## seb1 (Rpb7-binding protein seb1), Schizosaccharomyces pombe

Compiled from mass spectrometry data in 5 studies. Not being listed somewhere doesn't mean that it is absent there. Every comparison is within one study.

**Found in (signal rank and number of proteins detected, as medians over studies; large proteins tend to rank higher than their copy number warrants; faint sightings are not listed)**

  cultured cells  #880 of 2400 (3 studies, 640 to 960)

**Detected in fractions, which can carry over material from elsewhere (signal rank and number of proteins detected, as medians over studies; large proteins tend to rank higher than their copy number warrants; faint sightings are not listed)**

  cultured cells, culture medium  #490 of 2800 (1 study)

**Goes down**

  phosphate-free medium for 4 h vs before starvation, in Schizosaccharomyces pombe whole-cell lysates: 1.3-fold
  phosphate-free medium for 8 h vs before starvation, in Schizosaccharomyces pombe whole-cell lysates: 1.5-fold
  phosphate-free medium for 12 h vs before starvation, in Schizosaccharomyces pombe whole-cell lysates: 1.7-fold
  phosphate-free medium for 24 h vs before starvation, in Schizosaccharomyces pombe whole-cell lysates: 1.9-fold